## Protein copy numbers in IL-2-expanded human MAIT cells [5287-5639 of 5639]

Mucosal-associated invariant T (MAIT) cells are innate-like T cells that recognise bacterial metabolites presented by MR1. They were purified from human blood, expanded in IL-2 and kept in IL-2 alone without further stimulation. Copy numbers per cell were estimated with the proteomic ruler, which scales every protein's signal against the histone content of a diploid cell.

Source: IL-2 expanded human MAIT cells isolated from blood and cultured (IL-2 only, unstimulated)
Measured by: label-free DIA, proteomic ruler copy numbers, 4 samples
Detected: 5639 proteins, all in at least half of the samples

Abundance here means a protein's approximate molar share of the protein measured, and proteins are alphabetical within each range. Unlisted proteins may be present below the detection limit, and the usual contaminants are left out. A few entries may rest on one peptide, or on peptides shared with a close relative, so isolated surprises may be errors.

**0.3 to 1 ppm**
ADAM19 (Disintegrin and metalloproteinase domain-containing protein 19)
AHR (Aryl hydrocarbon receptor)
ANKHD1 (Ankyrin repeat and KH domain-containing protein 1)
AP5Z1 (AP-5 complex subunit zeta-1)
ARAP3 (Arf-GAP with Rho-GAP domain, ANK repeat and PH domain-containing protein 3)
ARID3A (AT-rich interactive domain-containing protein 3A)
ARID4A (AT-rich interactive domain-containing protein 4A)
ASPHD2 (Aspartate beta-hydroxylase domain-containing protein 2)
ATF7IP (Activating transcription factor 7-interacting protein 1)
ATG2B (Autophagy-related protein 2 homolog B)
ATP2B1 (Plasma membrane calcium-transporting ATPase 1)
ATP4A (Potassium-transporting ATPase alpha chain 1)
BAG4 (BAG family molecular chaperone regulator 4)
BCOR (BCL-6 corepressor)
BICD2 (Protein bicaudal D homolog 2)
BLTP3B (Bridge-like lipid transfer protein family member 3B)
BRD8 (Bromodomain-containing protein 8)
C3 (Complement C3)
CARD8 (Caspase recruitment domain-containing protein 8)
CCNY (Cyclin-Y)
CD274 (Programmed cell death 1 ligand 1)
CD4 (T-cell surface glycoprotein CD4)
CD83 (CD83 antigen)
CDK13 (Cyclin-dependent kinase 13)
CEP57 (Centrosomal protein of 57 kDa)
CFLAR (CASP8 and FADD-like apoptosis regulator)
CSNK1G1 (Casein kinase I isoform gamma-1)
CYHR1 (Cysteine and histidine-rich protein 1)
CYP4F22 (Ultra-long-chain fatty acid omega-hydroxylase)
DDHD1 (Phospholipase DDHD1)
DDX28 (Probable ATP-dependent RNA helicase DDX28)
DDX59 (Probable ATP-dependent RNA helicase DDX59)
DGKQ (Diacylglycerol kinase theta)
DHX57 (Putative ATP-dependent RNA helicase DHX57)
DOCK9 (Dedicator of cytokinesis protein 9)
DVL2 (Segment polarity protein dishevelled homolog DVL-2)
ECD (Protein ecdysoneless homolog)
ESRRA (Steroid hormone receptor ERR1)
FAHD2B (Oxaloacetate tautomerase FAHD2B, mitochondrial)
FBXO38 (F-box only protein 38)
FLCN (Folliculin)
FOXJ3 (Forkhead box protein J3)
FOXP1 (Forkhead box protein P1)
GDPGP1 (GDP-D-glucose phosphorylase 1)
GPATCH1 (G patch domain-containing protein 1)
HAUS3 (HAUS augmin-like complex subunit 3)
HERC2 (E3 ubiquitin-protein ligase HERC2)
HLTF (Helicase-like transcription factor)
IDUA (Alpha-L-iduronidase)
IFRD2 (Interferon-related developmental regulator 2)
IL18 (Interleukin-18)
ITGB1BP1 (Integrin beta-1-binding protein 1)
KANSL1 (KAT8 regulatory NSL complex subunit 1)
KAT5 (Histone acetyltransferase KAT5)
KCNN4 (Intermediate conductance calcium-activated potassium channel protein 4)
KCTD10 (BTB/POZ domain-containing adapter for CUL3-mediated RhoA degradation protein 3)
KDM5A (Lysine-specific demethylase 5A)
KHDC4 (KH homology domain-containing protein 4)
KIF18B (Kinesin-like protein KIF18B)
KLF16 (Krueppel-like factor 16)
KLHL6 (Kelch-like protein 6)
KLRD1 (Natural killer cells antigen CD94)
KRIT1 (Krev interaction trapped protein 1)
L3MBTL2 (Lethal(3)malignant brain tumor-like protein 2)
LMBR1 (Limb region 1 protein homolog)
LY75 (Lymphocyte antigen 75)
MASTL (Serine/threonine-protein kinase greatwall)
MFHAS1 (Malignant fibrous histiocytoma-amplified sequence 1)
MPRIP (Myosin phosphatase Rho-interacting protein)
MTFMT (Methionyl-tRNA formyltransferase, mitochondrial)
MTHFR (Methylenetetrahydrofolate reductase (NADPH))
MTR (Methionine synthase)
NAA16 (N-alpha-acetyltransferase 16, NatA auxiliary subunit)
NAF1 (H/ACA ribonucleoprotein complex non-core subunit NAF1)
NCKIPSD (NCK-interacting protein with SH3 domain)
NEMP1 (Nuclear envelope integral membrane protein 1)
NFAT5 (Nuclear factor of activated T-cells 5)
NFIL3 (Nuclear factor interleukin-3-regulated protein)
NFRKB (Nuclear factor related to kappa-B-binding protein)
NISCH (Nischarin)
NRBF2 (Nuclear receptor-binding factor 2)
NSRP1 (Nuclear speckle splicing regulatory protein 1)
PC (Pyruvate carboxylase, mitochondrial)
PCED1B (PC-esterase domain-containing protein 1B)
PEA15 (Astrocytic phosphoprotein PEA-15)
PEX5 (Peroxisomal targeting signal 1 receptor)
PGM3 (Phosphoacetylglucosamine mutase)
PIEZO1 (Piezo-type mechanosensitive ion channel component 1)
PIGG (GPI ethanolamine phosphate transferase 2, catalytic subunit)
PIGQ (Phosphatidylinositol N-acetylglucosaminyltransferase subunit Q)
PIK3C2B (Phosphatidylinositol 4-phosphate 3-kinase C2 domain-containing subunit beta)
PIM2 (Serine/threonine-protein kinase pim-2)
PISD (Phosphatidylserine decarboxylase proenzyme, mitochondrial)
PNPLA2 (Patatin-like phospholipase domain-containing protein 2)
PNPLA8 (Calcium-independent phospholipase A2-gamma)
PTGER2 (Prostaglandin E2 receptor EP2 subtype)
PTP4A1 (Protein tyrosine phosphatase type IVA 1)
RAD51 (DNA repair protein RAD51 homolog 1)
RAD54L2 (Helicase ARIP4)
RC3H1 (Roquin-1)
RICTOR (Rapamycin-insensitive companion of mTOR)
RNF169 (E3 ubiquitin-protein ligase RNF169)
RPAP2 (Putative RNA polymerase II subunit B1 CTD phosphatase RPAP2)
SETX (Probable helicase senataxin)
SFMBT2 (Scm-like with four MBT domains protein 2)
SIN3B (Paired amphipathic helix protein Sin3b)
SINHCAF (SIN3-HDAC complex-associated factor)
SIRT1 (NAD-dependent protein deacetylase sirtuin-1)
SLC12A9 (Solute carrier family 12 member 9)
SLC25A25 (Mitochondrial adenyl nucleotide antiporter SLC25A25)
SLC27A1 (Long-chain fatty acid transport protein 1)
SLC38A10 (Solute carrier family 38 member 10)
SLC66A2 (Solute carrier family 66 member 2)
SLC9A1 (Sodium/hydrogen exchanger 1)
SNTB1 (Beta-1-syntrophin)
SYNJ2 (Synaptojanin-2)
SYTL3 (Synaptotagmin-like protein 3)
TAF2 (Transcription initiation factor TFIID subunit 2)
TAOK2 (Serine/threonine-protein kinase TAO2)
TARS3 (Threonine--tRNA ligase 2, cytoplasmic)
TBC1D25 (TBC1 domain family member 25)
TCF20 (Transcription factor 20)
TENT4B (Terminal nucleotidyltransferase 4B)
TGS1 (Trimethylguanosine synthase)
TM7SF2 (Delta(14)-sterol reductase TM7SF2)
TRAPPC14 (Trafficking protein particle complex subunit 14)
TRMT13 (tRNA:m(4)X modification enzyme TRM13 homolog)
USP22 (Ubiquitin carboxyl-terminal hydrolase 22)
USP33 (Ubiquitin carboxyl-terminal hydrolase 33)
USP38 (Ubiquitin carboxyl-terminal hydrolase 38)
WDR73 (Integrator complex assembly factor WDR73)
ZBED1 (E3 SUMO-protein ligase ZBED1)
ZC3H8 (Zinc finger CCCH domain-containing protein 8)
ZFAND5 (AN1-type zinc finger protein 5)
ZMYM2 (Zinc finger MYM-type protein 2)
ZNF101 (Zinc finger protein 101)
ZNF131 (Zinc finger protein 131)
ZNF320 (Zinc finger protein 320)

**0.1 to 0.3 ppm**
ABCB6 (ATP-binding cassette sub-family B member 6)
ABTB3 (Ankyrin repeat- and BTB/POZ domain-containing protein 3)
AFF4 (AF4/FMR2 family member 4)
AGTPBP1 (Cytosolic carboxypeptidase 1)
AKAP1 (A-kinase anchor protein 1, mitochondrial)
AKAP9 (A-kinase anchor protein 9)
ALAS1 (5-aminolevulinate synthase, non-specific, mitochondrial)
ANKRD39 (Ankyrin repeat domain-containing protein 39)
ANKRD52 (Serine/threonine-protein phosphatase 6 regulatory ankyrin repeat subunit C)
ANLN (Anillin)
AP4E1 (AP-4 complex subunit epsilon-1)
AP5B1 (AP-5 complex subunit beta-1)
ARAP2 (Arf-GAP with Rho-GAP domain, ANK repeat and PH domain-containing protein 2)
ARHGAP11A (Rho GTPase-activating protein 11A)
ARHGEF18 (Rho guanine nucleotide exchange factor 18)
ATAD5 (ATPase family AAA domain-containing protein 5)
ATP13A3 (Polyamine-transporting ATPase 13A3)
BCL3 (B-cell lymphoma 3 protein)
BCR (Breakpoint cluster region protein)
C4A (Complement C4-A)
CASC3 (Protein CASC3)
CCDC88C (Protein Daple)
CDCA7L (Cell division cycle-associated 7-like protein)
CENPF (Centromere protein F)
CEP120 (Centrosomal protein of 120 kDa)
CEP192 (Centrosomal protein of 192 kDa)
CHM (Rab proteins geranylgeranyltransferase component A 1)
CHSY1 (Chondroitin sulfate synthase 1)
CIAO3 (Cytosolic iron-sulfur assembly component 3)
CIC (Protein capicua homolog)
CMTR2 (Cap-specific mRNA (nucleoside-2'-O-)-methyltransferase 2)
CPD (Carboxypeptidase D)
CTC1 (CST complex subunit CTC1)
DAGLB (Diacylglycerol lipase-beta)
DENND4B (DENN domain-containing protein 4B)
DOP1B (Protein DOP1B)
DOT1L (Histone-lysine N-methyltransferase, H3 lysine-79 specific)
DPP8 (Dipeptidyl peptidase 8)
DUS1L (tRNA-dihydrouridine(16/17) synthase [NAD(P)(+)]-like)
E2F3 (Transcription factor E2F3)
ECT2 (Protein ECT2)
EIF2AK3 (Eukaryotic translation initiation factor 2-alpha kinase 3)
EPC1 (Enhancer of polycomb homolog 1)
ERN1 (Serine/threonine-protein kinase/endoribonuclease IRE1)
EXD2 (Exonuclease 3'-5' domain-containing protein 2)
FAM118A (Protein FAM118A)
FCSK (L-fucose kinase)
FNDC3B (Fibronectin type III domain-containing protein 3B)
FRMD4B (FERM domain-containing protein 4B)
GALNT3 (Polypeptide N-acetylgalactosaminyltransferase 3)
GNPTAB (N-acetylglucosamine-1-phosphotransferase subunits alpha/beta)
GOLGA4 (Golgin subfamily A member 4)
GOLGA5 (Golgin subfamily A member 5)
GPATCH8 (G patch domain-containing protein 8)
GSTCD (Glutathione S-transferase C-terminal domain-containing protein)
HELZ2 (3'-5' exoribonuclease HELZ2)
HERC5 (E3 ISG15--protein ligase HERC5)
HIC1 (Hypermethylated in cancer 1 protein)
HPS3 (BLOC-2 complex member HPS3)
HPS5 (BLOC-2 complex member HPS5)
KAT6A (Histone acetyltransferase KAT6A)
KDM6B (Lysine-specific demethylase 6B)
KHNYN (Protein KHNYN)
KIAA1671 (Uncharacterized protein KIAA1671)
KIF14 (Kinesin-like protein KIF14)
KIF20B (Kinesin-like protein KIF20B)
KLHL11 (Kelch-like protein 11)
LIPE (Hormone-sensitive lipase)
LRIF1 (Ligand-dependent nuclear receptor-interacting factor 1)
LRRC28 (Leucine-rich repeat-containing protein 28)
LRRC8D (Volume-regulated anion channel subunit LRRC8D)
LYST (Lysosomal-trafficking regulator)
MAP3K20 (Mitogen-activated protein kinase kinase kinase 20)
MAST3 (Microtubule-associated serine/threonine-protein kinase 3)
MBOAT1 (Membrane-bound glycerophospholipid O-acyltransferase 1)
MFAP4 (Microfibril-associated glycoprotein 4)
MKLN1 (Muskelin)
MROH1 (Maestro heat-like repeat-containing protein family member 1)
MRS2 (Magnesium transporter MRS2 homolog, mitochondrial)
MSANTD2 (Myb/SANT-like DNA-binding domain-containing protein 2)
MTF2 (Metal-response element-binding transcription factor 2)
N4BP2 (NEDD4-binding protein 2)
NCOA2 (Nuclear receptor coactivator 2)
NCOA3 (Nuclear receptor coactivator 3)
NCOA6 (Nuclear receptor coactivator 6)
NFXL1 (NF-X1-type zinc finger protein NFXL1)
NOL8 (Nucleolar protein 8)
NOMO1 (BOS complex subunit NOMO1)
NOPCHAP1 (NOP protein chaperone 1)
NOTCH2 (Neurogenic locus notch homolog protein 2)
NRDE2 (Nuclear exosome regulator NRDE2)
NT5DC3 (5'-nucleotidase domain-containing protein 3)
PAK4 (Serine/threonine-protein kinase PAK 4)
PAN3 (PAN2-PAN3 deadenylation complex subunit PAN3)
PDZD8 (PDZ domain-containing protein 8)
PI4KB (Phosphatidylinositol 4-kinase beta)
PIGO (GPI ethanolamine phosphate transferase 3, catalytic subunit)
PIGR (Polymeric immunoglobulin receptor)
PIK3C2A (Phosphatidylinositol 4-phosphate 3-kinase C2 domain-containing subunit alpha)
PIK3R5 (Phosphoinositide 3-kinase regulatory subunit 5)
PIP5K1C (Phosphatidylinositol 4-phosphate 5-kinase type-1 gamma)
PLCG2 (1-phosphatidylinositol 4,5-bisphosphate phosphodiesterase gamma-2)
PLD6 (Mitochondrial cardiolipin hydrolase)
PMS2 (Mismatch repair endonuclease PMS2)
POLE (DNA polymerase epsilon catalytic subunit A)
POLG (DNA polymerase subunit gamma-1)
POLR3H (DNA-directed RNA polymerase III subunit RPC8)
PRDM10 (PR domain zinc finger protein 10)
PRKD3 (Serine/threonine-protein kinase D3)
PTCD1 (Pentatricopeptide repeat-containing protein 1, mitochondrial)
RABEP2 (Rab GTPase-binding effector protein 2)
RABEPK (Rab9 effector protein with kelch motifs)
RALGAPA1 (Ral GTPase-activating protein subunit alpha-1)
RALGAPA2 (Ral GTPase-activating protein subunit alpha-2)
RANBP6 (Ran-binding protein 6)
RASA3 (Ras GTPase-activating protein 3)
RBL1 (Retinoblastoma-like protein 1)
RELCH (RAB11-binding protein RELCH)
RIC1 (Guanine nucleotide exchange factor subunit RIC1)
RMDN2 (Regulator of microtubule dynamics protein 2)
RMI1 (RecQ-mediated genome instability protein 1)
SAMD4B (Protein Smaug homolog 2)
SECISBP2L (Selenocysteine insertion sequence-binding protein 2-like)
SEMA4A (Semaphorin-4A)
SEPSECS (O-phosphoseryl-tRNA(Sec) selenium transferase)
SFXN4 (Sideroflexin-4)
SKA3 (Spindle and kinetochore-associated protein 3)
SLC12A2 (Solute carrier family 12 member 2)
SLC16A7 (Monocarboxylate transporter 2)
SLC39A14 (Metal cation symporter ZIP14)
SMG6 (Telomerase-binding protein EST1A)
SMG7 (Nonsense-mediated mRNA decay factor SMG7)
SPAG5 (Sperm-associated antigen 5)
SPG11 (Spatacsin)
SRSF8 (Serine/arginine-rich splicing factor 8)
SSH1 (Protein phosphatase Slingshot homolog 1)
STARD4 (StAR-related lipid transfer protein 4)
STK11IP (Serine/threonine-protein kinase 11-interacting protein)
SYNJ1 (Synaptojanin-1)
TAF1 (Transcription initiation factor TFIID subunit 1)
TANGO6 (Transport and Golgi organization protein 6 homolog)
TAX1BP1 (Tax1-binding protein 1)
TCTN3 (Tectonic-3)
TRANK1 (TPR and ankyrin repeat-containing protein 1)
TRMT2B (tRNA (uracil-5-)-methyltransferase homolog B)
TSC2 (Tuberin)
TUT4 (Terminal uridylyltransferase 4)
TWSG1 (Twisted gastrulation protein homolog 1)
URGCP (Up-regulator of cell proliferation)
USP34 (Ubiquitin carboxyl-terminal hydrolase 34)
USP36 (Ubiquitin carboxyl-terminal hydrolase 36)
VPS13A (Intermembrane lipid transfer protein VPS13A)
WDR59 (GATOR2 complex protein WDR59)
WDR7 (WD repeat-containing protein 7)
WRN (Bifunctional 3'-5' exonuclease/ATP-dependent helicase WRN)
WWC3 (Protein WWC3)
WWP2 (NEDD4-like E3 ubiquitin-protein ligase WWP2)
ZBTB14 (Zinc finger and BTB domain-containing protein 14)
ZBTB32 (Zinc finger and BTB domain-containing protein 32)
ZBTB9 (Zinc finger and BTB domain-containing protein 9)
ZEB1 (Zinc finger E-box-binding homeobox 1)
ZEB2 (Zinc finger E-box-binding homeobox 2)
ZFC3H1 (Zinc finger C3H1 domain-containing protein)
ZMIZ2 (Zinc finger MIZ domain-containing protein 2)
ZNF451 (E3 SUMO-protein ligase ZNF451)
ZNF813 (Zinc finger protein 813)
ZSWIM8 (Zinc finger SWIM domain-containing protein 8)

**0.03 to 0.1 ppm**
ANK1 (Ankyrin-1)
BRF1 (Transcription factor IIIB 90 kDa subunit)
CUX1 (Homeobox protein cut-like 1)
DEPDC5 (GATOR1 complex protein DEPDC5)
DIAPH2 (Protein diaphanous homolog 2)
DNAJC16 (DnaJ homolog subfamily C member 16)
EIF2AK4 (eIF-2-alpha kinase GCN2)
FBXL3 (F-box/LRR-repeat protein 3)
GPCPD1 (Glycerophosphocholine phosphodiesterase GPCPD1)
HECTD4 (Probable E3 ubiquitin-protein ligase HECTD4)
HELB (DNA helicase B)
IFRD1 (Interferon-related developmental regulator 1)
IL12B (Interleukin-12 subunit beta)
KDM5B (Lysine-specific demethylase 5B)
KIDINS220 (Kinase D-interacting substrate of 220 kDa)
KIF1B/KIF1A (Kinesin-like protein KIF1B)
KMT2B (Histone-lysine N-methyltransferase 2B)
KMT2C (Histone-lysine N-methyltransferase 2C)
KMT2D (Histone-lysine N-methyltransferase 2D)
LARP1B (La-related protein 1B)
LPIN2 (Phosphatidate phosphatase LPIN2)
MTMR3 (Phosphatidylinositol-3,5-bisphosphate 3-phosphatase MTMR3)
NCOR2 (Nuclear receptor corepressor 2)
NLRP1 (NACHT, LRR and PYD domains-containing protein 1)
NOTCH1 (Neurogenic locus notch homolog protein 1)
NSD1 (Histone-lysine N-methyltransferase, H3 lysine-36 specific)
PLXNA1 (Plexin-A1)
PLXND1 (Plexin-D1)
SPAG1 (Sperm-associated antigen 1)
ST7 (Suppressor of tumorigenicity 7 protein)
TARBP1 (tRNA (guanosine(18)-2'-O)-methyltransferase TARBP1)
TERF1 (Telomeric repeat-binding factor 1)
THADA (tRNA (32-2'-O)-methyltransferase regulator THADA)
TSC1 (Hamartin)
TUBGCP5 (Gamma-tubulin complex component 5)
TUBGCP6 (Gamma-tubulin complex component 6)
TWNK (Twinkle mtDNA helicase)
ZBTB16 (Zinc finger and BTB domain-containing protein 16)
ZG16B (Pancreatic adenocarcinoma up-regulated factor)
ZNF267 (Zinc finger protein 267)

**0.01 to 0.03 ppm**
AKAP11 (A-kinase anchor protein 11)
ASPM (Abnormal spindle-like microcephaly-associated protein)
BPIFB1 (BPI fold-containing family B member 1)
KDM4A (Lysine-specific demethylase 4A)
KNL1 (Outer kinetochore KNL1 complex subunit KNL1)

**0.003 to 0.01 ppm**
ATG101 (Autophagy-related protein 101)
BPIFA1 (BPI fold-containing family A member 1)

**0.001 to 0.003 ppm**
AFM (Afamin)